== ftsQ – Cell division protein FtsQ, Pseudomonas aeruginosa ==

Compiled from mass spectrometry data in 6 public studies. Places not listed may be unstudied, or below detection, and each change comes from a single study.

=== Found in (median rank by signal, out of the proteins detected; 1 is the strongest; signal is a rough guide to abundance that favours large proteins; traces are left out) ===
cultured cells (Pseudomonas aeruginosa with Pseudomonas phage WCHPA-P1) — no. 1300 of 3400 (1 study)
cultured cells (Pseudomonas aeruginosa with Pseudomonas phage phiKZ) — no. 1800 of 3300 (1 study)
cultured cells — no. 2200 of 3800 (3 studies, 1800 to 2600)

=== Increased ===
carbenicillin (4 h) vs untreated 4 h control — Pseudomonas aeruginosa clinical isolate LESB58 grown in cation-adjusted Mueller-Hinton broth — 6.2x (n=4)
nutrient-replete growth vs 48 h nitrogen starvation — Pseudomonas aeruginosa UCBPP-PA14 cells in MOPS minimal medium — 180x (n=4)